KH domain-containing protein (At2g25970), Arabidopsis thaliana

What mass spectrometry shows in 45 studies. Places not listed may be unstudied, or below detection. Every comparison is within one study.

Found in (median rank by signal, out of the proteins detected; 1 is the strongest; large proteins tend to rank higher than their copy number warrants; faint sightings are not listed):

• mature pollen	rank 390 of 3700 (1 study)
• embryo	rank 310 of 1900 (1 study)
• whole plant	rank 590 of 4600 (5 studies, 210 to 2200)
• leaf epidermis	rank 750 of 3700 (1 study)
• cultured cells	rank 800 of 3500 (3 studies, 590 to 1100)
• cell suspension culture	rank 980 of 4800 (1 study)
• leaf epidermis (Arabidopsis thaliana with Fusarium graminearum)	rank 900 of 3600 (1 study)
• leaf	rank 1000 of 2800 (9 studies, middle half 680 to 1200)
• seedling	rank 1300 of 4000 (17 studies, middle half 880 to 1500)
• shoot	rank 1500 of 3700 (3 studies, 1100 to 2600)
• root	rank 1900 of 4800 (3 studies, 1200 to 2300)
• seedling (Arabidopsis thaliana with Actinacidiphila cocklensis)	rank 1500 of 2400 (1 study)
• seedling (Arabidopsis thaliana with Actinacidiphila bryophytorum)	rank 1500 of 2400 (1 study)
• seed	rank 2800 of 4600 (2 studies, 680 to 4900)

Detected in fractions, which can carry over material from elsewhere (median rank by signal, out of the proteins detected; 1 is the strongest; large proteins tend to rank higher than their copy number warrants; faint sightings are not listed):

• seedling, heat-stable proteome	rank 180 of 650 (1 study)
• cell suspension culture, soluble fraction	rank 1200 of 6000 (1 study)
• seed, monosomes	rank 1900 of 6300 (1 study)

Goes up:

• seeds of Arabidopsis thaliana accession Cvi-0; imbibed (48 h) vs after-ripened seeds, monosomal fraction: 2.2× (n=3)
• 6-day-old Arabidopsis thaliana Col-0 seedlings; lincomycin vs untreated, in Col-0: 2× (n=3)

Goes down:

• Arabidopsis thaliana Col-0 plants; carbon starvation vs control with carbon: 2.2× (n=4)
• Arabidopsis thaliana plants; carbon starvation vs control with carbon, in atg5 knockout: 1.5× (n=4)
• Arabidopsis thaliana plants; nitrogen starvation vs control with nitrogen, in atg5 knockout: 1.6× (n=4)